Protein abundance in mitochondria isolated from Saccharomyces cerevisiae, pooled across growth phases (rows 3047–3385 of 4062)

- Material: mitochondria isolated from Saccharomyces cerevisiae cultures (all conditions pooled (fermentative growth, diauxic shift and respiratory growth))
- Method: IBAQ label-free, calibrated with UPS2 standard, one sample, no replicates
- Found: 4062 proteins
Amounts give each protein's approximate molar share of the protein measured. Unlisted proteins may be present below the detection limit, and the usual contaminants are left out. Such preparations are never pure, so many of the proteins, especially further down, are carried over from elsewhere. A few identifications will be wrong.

| rank | gene name | protein | share (ppm) |
| --- | --- | --- | --- |
| 3047 | SKG3 | Protein SKG3 | 1.7 |
| 3048 | FYV8 | Protein FYV8 | 1.7 |
| 3049 | SSN3 | Meiotic mRNA stability protein kinase SSN3 | 1.7 |
| 3050 | VPS71 | Vacuolar protein sorting-associated protein 71 | 1.7 |
| 3051 | PEX12 | Peroxisome assembly protein 12 | 1.7 |
| 3052 | SKI2 | Antiviral helicase SKI2 | 1.7 |
| 3053 | RRP14 | Ribosomal RNA-processing protein 14 | 1.7 |
| 3054 | LSB6 | Phosphatidylinositol 4-kinase LSB6 | 1.7 |
| 3055 | PRP42 | U1 small nuclear ribonucleoprotein component PRP42 | 1.7 |
| 3056 | CHS3 | Chitin synthase 3 | 1.7 |
| 3057 | YMR087W | Probable ADP-ribose 1''-phosphate phosphatase YML087W | 1.7 |
| 3058 | YPR003C | Putative sulfate transporter YPR003C | 1.7 |
| 3059 | SYG1 | Protein SYG1 | 1.7 |
| 3060 | NRP1 | Putative RNA-binding protein involved in heterochromatin assembly | 1.7 |
| 3061 | SRS2 | ATP-dependent DNA helicase SRS2 | 1.7 |
| 3062 | SRL2 | Protein SRL2 | 1.6 |
| 3063 | CRM2 | Homeostatic regulator of DAG | 1.6 |
| 3064 | SLT2 | Mitogen-activated protein kinase SLT2/MPK1 | 1.6 |
| 3065 | MNL1 | ER degradation-enhancing alpha-mannosidase-like protein 1 | 1.6 |
| 3066 | REH1 | Cytoplasmic 60S subunit biogenesis factor REH1 | 1.6 |
| 3067 | CFT2 | Cleavage factor two protein 2 | 1.6 |
| 3068 | GTO1 | Glutathione S-transferase omega-like 1 | 1.6 |
| 3069 | INM1 | Inositol monophosphatase 1 | 1.6 |
| 3070 | CPR7 | Peptidyl-prolyl cis-trans isomerase CYP7 | 1.6 |
| 3071 | SCC4 | MAU2 chromatid cohesion factor homolog | 1.6 |
| 3072 | PRP11 | Pre-mRNA-splicing factor PRP11 | 1.6 |
| 3073 | YGR067C | Zinc finger protein YGR067C | 1.6 |
| 3074 | DUN1 | DNA damage response protein kinase DUN1 | 1.6 |
| 3075 | SPC29 | Spindle pole component 29 | 1.6 |
| 3076 | HAA1 | Transcriptional activator HAA1 | 1.6 |
| 3077 | TRM8 | tRNA (guanine-N(7)-)-methyltransferase | 1.6 |
| 3078 | RRG1 | Required for respiratory growth protein 1, mitochondrial | 1.6 |
| 3079 | FIN1 | Filament protein FIN1 | 1.6 |
| 3080 | UAF30 | Upstream activation factor subunit UAF30 | 1.6 |
| 3081 | MPE1 | Protein MPE1 | 1.6 |
| 3082 | NRD1 | Protein NRD1 | 1.6 |
| 3083 | BAS1 | Myb-like DNA-binding protein BAS1 | 1.6 |
| 3084 | APL4 | AP-1 complex subunit gamma-1 | 1.6 |
| 3085 | SPC24 | Kinetochore protein SPC24 | 1.6 |
| 3086 | SCP1 | Transgelin | 1.6 |
| 3087 | GYP7 | GTPase-activating protein GYP7 | 1.6 |
| 3088 | YEH1 | Sterol esterase 1 | 1.6 |
| 3089 | KAP104 | Importin subunit beta-2 | 1.6 |
| 3090 | SCC2 | Sister chromatid cohesion protein 2 | 1.6 |
| 3091 | RPP1 | Ribonuclease P/MRP protein subunit RPP1 | 1.6 |
| 3092 | HIR3 | Histone transcription regulator 3 | 1.6 |
| 3093 | PAP1 | Poly(A) polymerase | 1.5 |
| 3094 | SNU114 | Pre-mRNA-splicing factor SNU114 | 1.5 |
| 3095 | YBR238C | RNA-binding protein RMD9-like, mitochondrial | 1.5 |
| 3096 | GSH1 | Glutamate--cysteine ligase | 1.5 |
| 3097 | VPS20 | Vacuolar protein sorting-associated protein 20 | 1.5 |
| 3098 | STB1 | Protein STB1 | 1.5 |
| 3099 | NAB6 | RNA-binding protein NAB6 | 1.5 |
| 3100 | PIN2 | [PSI+] induction protein 2 | 1.5 |
| 3101 | VAM3 | Syntaxin VAM3 | 1.5 |
| 3102 | RCN2 | Regulator of calcineurin 2 | 1.5 |
| 3103 | SKP2 | F-box protein SKP2 | 1.5 |
| 3104 | MIP1 | DNA polymerase gamma | 1.5 |
| 3105 | GLE1 | mRNA export factor GLE1 | 1.5 |
| 3106 | ASK10 | Activator of SKN7 protein 10 | 1.5 |
| 3107 | SSU72 | RNA polymerase II subunit A C-terminal domain phosphatase SSU72 | 1.5 |
| 3108 | YDL199C | Putative metabolite transport protein YDL199C | 1.5 |
| 3109 | YMR178W | Uncharacterized protein YMR178W | 1.5 |
| 3110 | ACK1 | Activator of C kinase protein 1 | 1.5 |
| 3111 | KAR3 | Kinesin-like protein KAR3 | 1.5 |
| 3112 | POP2 | Poly(A) ribonuclease POP2 | 1.5 |
| 3113 | KEL2 | Kelch repeat-containing protein 2 | 1.5 |
| 3114 | DAL81 | Transcriptional activator protein DAL81 | 1.5 |
| 3115 | DPB3 | DNA polymerase epsilon subunit C | 1.5 |
| 3116 | SAP1 | Protein SAP1 | 1.5 |
| 3117 | VPS53 | Vacuolar protein sorting-associated protein 53 | 1.5 |
| 3118 | PGC1 | Phosphatidylglycerol phospholipase C | 1.5 |
| 3119 | SWD2 | COMPASS component SWD2 | 1.5 |
| 3120 | SAT4 | Serine/threonine-protein kinase HAL4/SAT4 | 1.5 |
| 3121 | NPR3 | Nitrogen permease regulator 3 | 1.5 |
| 3122 | HMT1 | Protein arginine N-methyltransferase 1 | 1.5 |
| 3123 | YGR117C | Uncharacterized protein YGR117C | 1.5 |
| 3124 | CSN12 | Cop9 signalosome complex subunit 12 | 1.5 |
| 3125 | KCH1 | Low affinity K(+) transporter 1 | 1.5 |
| 3126 | RIX1 | Pre-rRNA-processing protein RIX1 | 1.5 |
| 3127 | YPR089W | Dilute domain-containing protein YPR089W | 1.5 |
| 3128 | CMR1 | DNA damage-binding protein CMR1 | 1.5 |
| 3129 | SPC72 | Gamma tubulin complex adapter SPC72 | 1.5 |
| 3130 | BNA5 | Kynureninase | 1.5 |
| 3131 | SHE4 | SWI5-dependent HO expression protein 4 | 1.5 |
| 3132 | BUL2 | Ubiquitin ligase-binding protein BUL2 | 1.4 |
| 3133 | TVP23 | Golgi apparatus membrane protein TVP23 | 1.4 |
| 3134 | CTS2 | Sporulation-specific chitinase 2 | 1.4 |
| 3135 | MET4 | Transcriptional activator of sulfur metabolism MET4 | 1.4 |
| 3136 | SCW10 | Probable family 17 glucosidase SCW10 | 1.4 |
| 3137 | YMR090W | UPF0659 protein YMR090W | 1.4 |
| 3138 | EAT1 | Ethanol acetyltransferase 1 | 1.4 |
| 3139 | TMA64 | Translation machinery-associated protein 64 | 1.4 |
| 3140 | IBD2 | Protein IBD2 | 1.4 |
| 3141 | VTH2 | VPS10 homolog 2 | 1.4 |
| 3142 | SPO7 | Sporulation-specific protein SPO7 | 1.4 |
| 3143 | RAD3 | General transcription and DNA repair factor IIH helicase subunit XPD/RAD3 | 1.4 |
| 3144 | PPS1 | Dual specificity protein phosphatase PPS1 | 1.4 |
| 3145 | PAC2 | Protein PAC2 | 1.4 |
| 3146 | EBS1 | Nonsense-mediated mRNA decay factor EBS1 | 1.4 |
| 3147 | SMF1 | Manganese transporter SMF1 | 1.4 |
| 3148 | PXA2 | Peroxisomal long-chain fatty acid import protein 1 | 1.4 |
| 3149 | YNL165W | Uncharacterized protein YNL165W | 1.4 |
| 3150 | TFB3 | RNA polymerase II transcription factor B subunit 3 | 1.4 |
| 3151 | CNS1 | Hsp70/Hsp90 co-chaperone CNS1 | 1.4 |
| 3152 | NCS2 | Cytoplasmic tRNA 2-thiolation protein 2 | 1.4 |
| 3153 | ABP140 | tRNA(Thr) (cytosine(32)-N(3))-methyltransferase | 1.4 |
| 3154 | EFM1 | Protein-lysine N-methyltransferase EFM1 | 1.4 |
| 3155 | TMN2 | Transmembrane 9 superfamily member 2 | 1.4 |
| 3156 | YOR296W | Uncharacterized protein YOR296W | 1.4 |
| 3157 | FRE7 | Ferric/cupric reductase transmembrane component 7 | 1.4 |
| 3158 | POL2 | DNA polymerase epsilon catalytic subunit A | 1.4 |
| 3159 | GDB1 | Glycogen debranching enzyme | 1.4 |
| 3160 | TRS85 | Trafficking protein particle complex III-specific subunit 85 | 1.4 |
| 3161 | HSL7 | Protein arginine N-methyltransferase HSL7 | 1.3 |
| 3162 | VPS38 | Vacuolar protein sorting-associated protein 38 | 1.3 |
| 3163 | SDC1 | COMPASS component SDC1 | 1.3 |
| 3164 | SAY1 | Steryl acetyl hydrolase 1 | 1.3 |
| 3165 | POC4 | Proteasome chaperone 4 | 1.3 |
| 3166 | FZF1 | Zinc finger protein FZF1 | 1.3 |
| 3167 | SLY41 | Uncharacterized transporter SLY41 | 1.3 |
| 3168 | BMS1 | Ribosome biogenesis protein BMS1 | 1.3 |
| 3169 | SRN2 | Protein SRN2 | 1.3 |
| 3170 | ENP2 | Ribosome biogenesis protein ENP2 | 1.3 |
| 3171 | WSC3 | Cell wall integrity and stress response component 3 | 1.3 |
| 3172 | TSR1 | Ribosome biogenesis protein TSR1 | 1.3 |
| 3173 | RAT1 | 5'-3' exoribonuclease 2 | 1.3 |
| 3174 | RNT1 | Ribonuclease 3 | 1.3 |
| 3175 | MBP1 | Transcription factor MBP1 | 1.3 |
| 3176 | GID7 | GID complex subunit 7 | 1.3 |
| 3177 | ESC1 | Silent chromatin protein ESC1 | 1.3 |
| 3178 | YNL050C | Uncharacterized protein YNL050C | 1.3 |
| 3179 | GPI18 | GPI mannosyltransferase 2 | 1.3 |
| 3180 | RLF2 | Chromatin assembly factor 1 subunit A | 1.3 |
| 3181 | SWR1 | Helicase SWR1 | 1.3 |
| 3182 | CSF1 | Protein CSF1 | 1.3 |
| 3183 | YLL032C | KH domain-containing protein YLL032C | 1.3 |
| 3184 | SEG2 | Eisosome protein SEG2 | 1.3 |
| 3185 | MBR1 | Mitochondrial biogenesis regulation protein 1 | 1.3 |
| 3186 | YEL1 | Guanine-nucleotide exchange factor YEL1 | 1.3 |
| 3187 | RAI1 | Decapping nuclease RAI1 | 1.3 |
| 3188 | HAP5 | Transcriptional activator HAP5 | 1.3 |
| 3189 | CNB1 | Calcineurin subunit B | 1.3 |
| 3190 | DOG2 | 2-deoxyglucose-6-phosphate phosphatase 2 | 1.3 |
| 3191 | ACF2 | Glucan endo-1,3-beta-D-glucosidase 2 | 1.3 |
| 3192 | YDR239C | Uncharacterized protein YDR239C | 1.3 |
| 3193 | MET12 | Methylenetetrahydrofolate reductase 1 | 1.3 |
| 3194 | SNO4 | Probable glutathione-independent glyoxalase SNO4 | 1.3 |
| 3195 | ART5 | Arrestin-related trafficking adapter 5 | 1.3 |
| 3196 | RRN9 | RNA polymerase I-specific transcription initiation factor RRN9 | 1.3 |
| 3197 | SPP41 | Protein SPP41 | 1.3 |
| 3198 | SEC2 | Rab guanine nucleotide exchange factor SEC2 | 1.3 |
| 3199 | BCP1 | Protein BCP1 | 1.2 |
| 3200 | NMA1 | Nicotinamide/nicotinic acid mononucleotide adenylyltransferase 1 | 1.2 |
| 3201 | REF2 | RNA end formation protein 2 | 1.2 |
| 3202 | RAD50 | DNA repair protein RAD50 | 1.2 |
| 3203 | AGE1 | ADP-ribosylation factor GTPase-activating protein effector protein 1 | 1.2 |
| 3204 | LAM1 | Membrane-anchored lipid-binding protein LAM1 | 1.2 |
| 3205 | POL31 | DNA polymerase delta small subunit | 1.2 |
| 3206 | PEX1 | Peroxisomal ATPase PEX1 | 1.2 |
| 3207 | HIF1 | HAT1-interacting factor 1 | 1.2 |
| 3208 | MPT5 | Suppressor protein MPT5 | 1.2 |
| 3209 | YGL117W | Uncharacterized protein YGL117W | 1.2 |
| 3210 | ASI2 | Protein ASI2 | 1.2 |
| 3211 | PIP2 | Peroxisome proliferation transcriptional regulator | 1.2 |
| 3212 | VPS34 | Phosphatidylinositol 3-kinase VPS34 | 1.2 |
| 3213 | UBP9 | Ubiquitin carboxyl-terminal hydrolase 9 | 1.2 |
| 3214 | YMR196W | Uncharacterized protein YMR196W | 1.2 |
| 3215 | YLR460C | Uncharacterized protein YLR460C | 1.2 |
| 3216 | GNT1 | Glucose N-acetyltransferase 1 | 1.2 |
| 3217 | MIL1 | Probable lipase MIL1 | 1.2 |
| 3218 | BCH2 | Protein BCH2 | 1.2 |
| 3219 | PIH1 | Protein interacting with Hsp90 1 | 1.2 |
| 3220 | FAB1 | 1-phosphatidylinositol 3-phosphate 5-kinase FAB1 | 1.2 |
| 3221 | WHI5 | G1-specific transcriptional repressor WHI5 | 1.2 |
| 3222 | YNG2 | Chromatin modification-related protein YNG2 | 1.2 |
| 3223 | IRC6 | Increased recombination centers protein 6 | 1.2 |
| 3224 | BUG1 | Binder of USO1 and GRH1 protein 1 | 1.2 |
| 3225 | SLH1 | RQC trigger complex helicase SLH1 | 1.2 |
| 3226 | CDC21 | Thymidylate synthase | 1.2 |
| 3227 | COG4 | Conserved oligomeric Golgi complex subunit 4 | 1.2 |
| 3228 | LAA1 | AP-1 accessory protein LAA1 | 1.1 |
| 3229 | GTT3 | Glutathione transferase 3 | 1.1 |
| 3230 | YPT35 | Endosomal/vacuolar adapter protein YPT35 | 1.1 |
| 3231 | COS1 | Protein COS1 | 1.1 |
| 3232 | GCD14 | tRNA (adenine(58)-N(1))-methyltransferase catalytic subunit TRM61 | 1.1 |
| 3233 | GAD1 | Glutamate decarboxylase | 1.1 |
| 3234 | REI1 | Cytoplasmic 60S subunit biogenesis factor REI1 | 1.1 |
| 3235 | URA10 | Orotate phosphoribosyltransferase 2 | 1.1 |
| 3236 | BAP2 | Leu/Val/Ile amino-acid permease | 1.1 |
| 3237 | ATG3 | Autophagy-related protein 3 | 1.1 |
| 3238 | CFT1 | Protein CFT1 | 1.1 |
| 3239 | ORC3 | Origin recognition complex subunit 3 | 1.1 |
| 3240 | SAP190 | SIT4-associating protein SAP190 | 1.1 |
| 3241 | GMC1 | Putative multicopper oxidase GMC1 | 1.1 |
| 3242 | VPS72 | Vacuolar protein sorting-associated protein 72 | 1.1 |
| 3243 | PAN3 | PAN2-PAN3 deadenylation complex subunit PAN3 | 1.1 |
| 3244 | MIG1 | Regulatory protein MIG1 | 1.1 |
| 3245 | SSY5 | SPS-sensor serine protease component SSY5 | 1.1 |
| 3246 | LAM4 | Membrane-anchored lipid-binding protein LAM4 | 1.1 |
| 3247 | CMK1 | Calcium/calmodulin-dependent protein kinase I | 1.1 |
| 3248 | MAK3 | N-alpha-acetyltransferase 30 | 1.1 |
| 3249 | UBA2 | Ubiquitin-activating enzyme E1-like | 1.1 |
| 3250 | RCY1 | Recyclin-1 | 1.1 |
| 3251 | MED7 | Mediator of RNA polymerase II transcription subunit 7 | 1.1 |
| 3252 | ELP4 | Elongator complex protein 4 | 1.1 |
| 3253 | GIR2 | Protein GIR2 | 1.1 |
| 3254 | PET122 | Protein PET122, mitochondrial | 1.1 |
| 3255 | PRP45 | Pre-mRNA-processing protein 45 | 1.1 |
| 3256 | TRS120 | Trafficking protein particle complex II-specific subunit 120 | 1.1 |
| 3257 | TRM3 | tRNA (guanosine(18)-2'-O)-methyltransferase | 1.1 |
| 3258 | SAM4 | Homocysteine S-methyltransferase 2 | 1.1 |
| 3259 | ATG15 | Putative lipase ATG15 | 1.1 |
| 3260 | SLI1 | N-acetyltransferase SLI1 | 1.1 |
| 3261 | GPB1 | Guanine nucleotide-binding protein subunit beta 1 | 1.1 |
| 3262 | SAP155 | SIT4-associating protein SAP155 | 1.1 |
| 3263 | BST1 | GPI inositol-deacylase | 1.1 |
| 3264 | UNG1 | Uracil-DNA glycosylase | 1.1 |
| 3265 | BUR2 | Protein BUR2 | 1.1 |
| 3266 | RTT107 | Regulator of Ty1 transposition protein 107 | 1.1 |
| 3267 | GLO1 | Glyoxalase I | 1.1 |
| 3268 | POP5 | Ribonuclease P/MRP protein subunit POP5 | 1.1 |
| 3269 | RTT10 | tRNA (34-2'-O)-methyltransferase regulator RTT10 | 1.1 |
| 3270 | TAN1 | tRNA acetyltransferase TAN1 | 1.1 |
| 3271 | HPC2 | Histone promoter control protein 2 | 1.1 |
| 3272 | YNL058C | Vacuolar membrane protein YNL058C | 1.1 |
| 3273 | VPS45 | Vacuolar protein sorting-associated protein 45 | 1.1 |
| 3274 | RMI1 | RecQ-mediated genome instability protein 1 | 1.1 |
| 3275 | YPL034W | Uncharacterized protein YPL034W | 1 |
| 3276 | EMP46 | Protein EMP46 | 1 |
| 3277 | ENA1 | Sodium/potassium exporting P-type ATPase 1 | 1 |
| 3278 | NDD1 | Nuclear division defective protein 1 | 1 |
| 3279 | LUC7 | Protein LUC7 | 1 |
| 3280 | HSM3 | DNA mismatch repair protein HSM3 | 1 |
| 3281 | RNH70 | RNA exonuclease 1 | 1 |
| 3282 | USO1 | Intracellular protein transport protein USO1 | 1 |
| 3283 | SMB1 | Small nuclear ribonucleoprotein-associated protein B | 1 |
| 3284 | RGR1 | Mediator of RNA polymerase II transcription subunit 14 | 1 |
| 3285 | RAM2 | Protein farnesyltransferase/geranylgeranyltransferase type-1 subunit alpha | 1 |
| 3286 | ETT1 | Enhancer of translation termination 1 | 1 |
| 3287 | TRM732 | tRNA (32-2'-O)-methyltransferase regulator TRM732 | 1 |
| 3288 | RPC31 | DNA-directed RNA polymerase III subunit RPC7 | 1 |
| 3289 | PEP12 | Syntaxin PEP12 | 1 |
| 3290 | VHS3 | Phosphopantothenoylcysteine decarboxylase subunit VHS3 | 1 |
| 3291 | YFH7 | ATP-dependent kinase YFH7 | 1 |
| 3292 | YDR444W | Putative lipase YDR444W | 1 |
| 3293 | IAH1 | Isoamyl acetate-hydrolyzing esterase | 1 |
| 3294 | MAK10 | N-alpha-acetyltransferase 35, NatC auxiliary subunit | 1 |
| 3295 | YBR137W | UPF0303 protein YBR137W | 1 |
| 3296 | RNA15 | mRNA 3'-end-processing protein RNA15 | 1 |
| 3297 | CAF20 | Cap-associated protein CAF20 | 1 |
| 3298 | ESF2 | Pre-rRNA-processing protein ESF2 | 1 |
| 3299 | NAR1 | Cytosolic Fe-S cluster assembly factor NAR1 | 0.99 |
| 3300 | ROD1 | Protein ROD1 | 0.99 |
| 3301 | YPL067C | Uncharacterized protein YPL067C | 0.98 |
| 3302 | LCL3 | Probable endonuclease LCL3 | 0.98 |
| 3303 | STP3 | Zinc finger protein STP3 | 0.98 |
| 3304 | SNX41 | Sorting nexin-41 | 0.98 |
| 3305 | NNR1 | NAD(P)H-hydrate epimerase | 0.98 |
| 3306 | STE11 | Serine/threonine-protein kinase STE11 | 0.98 |
| 3307 | MKS1 | Negative regulator of RAS-cAMP pathway | 0.98 |
| 3308 | YPR084W | Uncharacterized protein YPR084W | 0.98 |
| 3309 | CTO1 | Cold tolerance protein 1 | 0.97 |
| 3310 | CAK1 | Serine/threonine-protein kinase CAK1 | 0.97 |
| 3311 | SSL1 | General transcription and DNA repair factor IIH subunit SSL1 | 0.97 |
| 3312 | PMT5 | Dolichyl-phosphate-mannose--protein mannosyltransferase 5 | 0.97 |
| 3313 | CHA4 | Activatory protein CHA4 | 0.96 |
| 3314 | RGP1 | Guanine nucleotide exchange factor subunit RGP1 | 0.96 |
| 3315 | GEA2 | ARF guanine-nucleotide exchange factor 2 | 0.96 |
| 3316 | YOR385W | Uncharacterized protein YOR385W | 0.96 |
| 3317 | MDS3 | Negative regulator of sporulation MDS3 | 0.96 |
| 3318 | YDL057W | Putative uncharacterized protein YDL057W | 0.95 |
| 3319 | ABZ1 | Aminodeoxychorismate synthase | 0.95 |
| 3320 | YLL054C | Uncharacterized transcriptional regulatory protein YLL054C | 0.94 |
| 3321 | NTO1 | NuA3 HAT complex component NTO1 | 0.94 |
| 3322 | SKY1 | Serine/threonine-protein kinase SKY1 | 0.94 |
| 3323 | YER158C | Uncharacterized protein YER158C | 0.93 |
| 3324 | ALY2 | Arrestin-related trafficking adapter 3 | 0.93 |
| 3325 | LTV1 | Protein LTV1 | 0.93 |
| 3326 | ENA2 | Sodium/potassium exporting P-type ATPase 2 | 0.93 |
| 3327 | SPT23 | Protein SPT23 | 0.93 |
| 3328 | NUP42 | Nucleoporin NUP42 | 0.92 |
| 3329 | XKS1 | Xylulose kinase | 0.92 |
| 3330 | KAE1 | tRNA N6-adenosine threonylcarbamoyltransferase | 0.92 |
| 3331 | NGL2 | RNA exonuclease NGL2 | 0.92 |
| 3332 | RRP36 | rRNA biogenesis protein RRP36 | 0.92 |
| 3333 | YSP3 | Subtilisin-like protease 3 | 0.91 |
| 3334 | FET3 | Iron transport multicopper oxidase FET3 | 0.91 |
| 3335 | YKL075C | Uncharacterized protein YKL075C | 0.91 |
| 3336 | RPN14 | 26S proteasome regulatory subunit RPN14 | 0.91 |
| 3337 | YHC1 | U1 small nuclear ribonucleoprotein C | 0.91 |
| 3338 | EGH1 | Ergosteryl-beta-glucosidase | 0.91 |
| 3339 | NRK1 | Nicotinamide riboside kinase | 0.9 |
| 3340 | PHA2 | Probable prephenate dehydratase | 0.9 |
| 3341 | SPT2 | Protein SPT2 | 0.9 |
| 3342 | UTR4 | Enolase-phosphatase E1 | 0.9 |
| 3343 | YGK1 | 5'-deoxynucleotidase YGK1 | 0.89 |
| 3344 | SOG2 | Leucine-rich repeat-containing protein SOG2 | 0.89 |
| 3345 | PHO90 | Low-affinity phosphate transporter PHO90 | 0.88 |
| 3346 | ATG34 | Autophagy-related protein 34 | 0.88 |
| 3347 | DRN1 | CWF19-like protein DRN1 | 0.88 |
| 3348 | BUL1 | Ubiquitin ligase-binding protein BUL1 | 0.88 |
| 3349 | HSH155 | U2 snRNP component HSH155 | 0.88 |
| 3350 | PSK1 | Serine/threonine-protein kinase PSK1 | 0.88 |
| 3351 | BSP1 | F-actin capping regulator BSP1 | 0.88 |
| 3352 | UTP25 | U3 small nucleolar RNA-associated protein 25 | 0.88 |
| 3353 | YDR338C | Uncharacterized transporter YDR338C | 0.87 |
| 3354 | THG1 | tRNA(His) guanylyltransferase | 0.87 |
| 3355 | APJ1 | J domain-containing protein APJ1 | 0.87 |
| 3356 | ECM32 | Putative ATP-dependent RNA helicase ECM32 | 0.87 |
| 3357 | LRP1 | Exosome complex protein LRP1 | 0.87 |
| 3358 | NBP35 | Cytosolic Fe-S cluster assembly factor NBP35 | 0.87 |
| 3359 | YJL068C | S-formylglutathione hydrolase | 0.86 |
| 3360 | TRM82 | tRNA (guanine-N(7)-)-methyltransferase non-catalytic subunit TRM82 | 0.86 |
| 3361 | RIB1 | GTP cyclohydrolase-2 | 0.86 |
| 3362 | AXL2 | Axial budding pattern protein 2 | 0.86 |
| 3363 | YGL039W | Putative uncharacterized oxidoreductase YGL039W | 0.86 |
| 3364 | BDF2 | Bromodomain-containing factor 2 | 0.86 |
| 3365 | TGS1 | Trimethylguanosine synthase | 0.85 |
| 3366 | YKR011C | Uncharacterized protein YKR011C | 0.85 |
| 3367 | MMS4 | Crossover junction endonuclease MMS4 | 0.85 |
| 3368 | IRC5 | Uncharacterized ATP-dependent helicase IRC5 | 0.85 |
| 3369 | DCC1 | Sister chromatid cohesion protein DCC1 | 0.85 |
| 3370 | TRM9 | tRNA (carboxymethyluridine(34)-5-O)-methyltransferase | 0.84 |
| 3371 | RRP45 | Exosome complex component RRP45 | 0.84 |
| 3372 | RAD10 | DNA repair protein RAD10 | 0.84 |
| 3373 | RGA1 | Rho-type GTPase-activating protein 1 | 0.84 |
| 3374 | YKL063C | Uncharacterized protein YKL063C | 0.84 |
| 3375 | REG1 | Resistance to glucose repression protein 1 | 0.84 |
| 3376 | MTC5 | Maintenance of telomere capping protein 5 | 0.84 |
| 3377 | GID8 | GID complex subunit 8 | 0.83 |
| 3378 | RBA50 | RNA polymerase II-associated protein RBA50 | 0.83 |
| 3379 | YLR345W | Putative 6-phosphofructo-2-kinase/fructose-2,6-bisphosphatase YLR345W | 0.83 |
| 3380 | FBP26 | Fructose-2,6-bisphosphatase | 0.83 |
| 3381 | YRB30 | Ran-specific GTPase-activating protein 30 | 0.83 |
| 3382 | DAS2 | Putative uridine kinase DAS2 | 0.83 |
| 3383 | YMR155W | Uncharacterized membrane protein YMR155W | 0.82 |
| 3384 | VPS28 | Vacuolar protein sorting-associated protein 28 | 0.82 |
| 3385 | HIR1 | Protein HIR1 | 0.81 |